# PTBP1 – Polypyrimidine tract-binding protein 1, Sus scrofa

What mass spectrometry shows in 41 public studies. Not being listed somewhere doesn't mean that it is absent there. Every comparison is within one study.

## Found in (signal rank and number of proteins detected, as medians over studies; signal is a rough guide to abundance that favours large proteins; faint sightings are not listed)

• Sertoli cells [rank 11 of 59 (1 study)]
• ileum [rank 86 of 3300 (1 study)]
• IPEC-J2 cells [rank 75 of 2000 (1 study)]
• peripheral blood mononuclear cells [rank 110 of 2800 (1 study)]
• IPEC-J2 cells (Sus scrofa with Salmonella enterica) [rank 96 of 2100 (1 study)]
• duodenum [rank 160 of 3500 (1 study)]
• jejunum [rank 160 of 3500 (1 study)]
• pancreatic ductal organoids [rank 260 of 8300 (1 study)]
• stomach fundus [rank 150 of 2400 (1 study)]
• airway leukocytes [rank 160 of 2400 (1 study)]
• distal colon [rank 180 of 3200 (1 study)]
• lung lower lobe [rank 200 of 3200 (1 study)]
• lung upper lobe [rank 220 of 2900 (1 study)]
• proximal colon [rank 260 of 3500 (1 study)]
• cecum [rank 270 of 3500 (1 study)]
• pancreas [rank 370 of 6500 (2 studies, 340 to 400)]
• adenohypophysis [rank 240 of 2600 (1 study)]
• lung [rank 320 of 4200 (2 studies, 210 to 430)]
• jejunum (Sus scrofa domesticus with Porcine epidemic diarrhea virus) [rank 180 of 1300 (1 study)]
• small intestine submucosa [rank 190 of 1300 (1 study)]
• muscle satellite cells [rank 290 of 2700 (1 study)]
• jejunum [rank 240 of 1300 (1 study)]
• longissimus dorsi muscle [rank 490 of 5100 (1 study)]
• kidney [rank 400 of 3300 (1 study)]
• mandibular alveolar bone [rank 150 of 400 (1 study)]
• glomerulus [rank 280 of 1400 (1 study)]
• lung [rank 570 of 4600 (1 study)]
• maxillary alveolar bone [rank 180 of 430 (1 study)]
• breast [rank 420 of 2200 (1 study)]
• vocal fold [rank 370 of 1600 (1 study)]
• stomach pylorus [rank 560 of 3000 (1 study)]
• endometrium [rank 730 of 5100 (1 study)]
• granulosa cells [rank 660 of 3700 (2 studies, 400 to 920)]
• right atrium [rank 880 of 5200 (1 study)]
• left atrium [rank 900 of 5200 (1 study)]
• liver [rank 760 of 3700 (2 studies, 560 to 970)]
• bladder urothelium [rank 320 of 490 (1 study)]
• right ventricle [rank 1100 of 5000 (1 study)]
• articular cartilage [rank 360 of 520 (1 study)]
• skeletal muscle [rank 720 of 2100 (3 studies, 700 to 1800)]
• anterior pituitary cells [rank 1300 of 6400 (1 study)]
• artery [rank 740 of 2100 (1 study)]
• liver [rank 640 of 1500 (1 study)]
• left ventricle [rank 1200 of 5000 (1 study)]
• oocytes [rank 690 of 1700 (1 study)]
• skeletal muscle (upper arm) [rank 730 of 1600 (1 study)]
• heart left ventricle [rank 1200 of 3500 (1 study)]
• skeletal muscle (thigh) [rank 860 of 1700 (1 study)]
• heart [rank 900 of 1400 (1 study)]
• heart [rank 1300 of 2000 (2 studies, 1000 to 1500)]
• cerebral cortex [rank 2000 of 4600 (1 study)]
• caudate nucleus [rank 2300 of 5100 (1 study)]

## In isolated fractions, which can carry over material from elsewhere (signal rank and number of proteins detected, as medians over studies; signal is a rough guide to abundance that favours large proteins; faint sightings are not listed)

• stomach, decellularized extracellular matrix [rank 130 of 660 (1 study)]
• artery, decellularized extracellular matrix [rank 280 of 2400 (1 study)]
• kidney, cytosol [rank 250 of 1600 (1 study)]
• small intestine, decellularized extracellular matrix [rank 180 of 730 (1 study)]
• gastric parietal cells, tubulovesicles [rank 660 of 2400 (1 study)]

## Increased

• liver microsomes of Göttingen minipigs | postnatal day 3 vs adult | 2.2x (n=4)
• liver microsomes of Göttingen minipigs | postnatal day 1 vs adult | 2.1x (n=4)
• liver microsomes of Göttingen minipigs | gestational day 108 vs adult | 2x (n=4)
• skeletal muscle of domestic pigs | DMD exon 52 deletion vs wild type, younger than 1 week | 2.1x (n=4)
• skeletal muscle (tibialis cranialis) of 3.5-month-old pigs | Duchenne muscular dystrophy model (DMD exon 52 deletion) vs wild type | 1.6x (n=3)

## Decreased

• longissimus dorsi muscle of large-body Lijiang pigs | 6 months vs 0 months old, large-body Lijiang pigs | 2.4x (n=3)
• longissimus dorsi muscle of small-body Lijiang pigs | 6 months vs 0 months old, small-body Lijiang pigs | 2.1x (n=3)
• satellite cells isolated from skeletal muscle of 3-day-old pigs and expanded in culture | differentiated vs proliferating, DMD | 1.6x (n=4)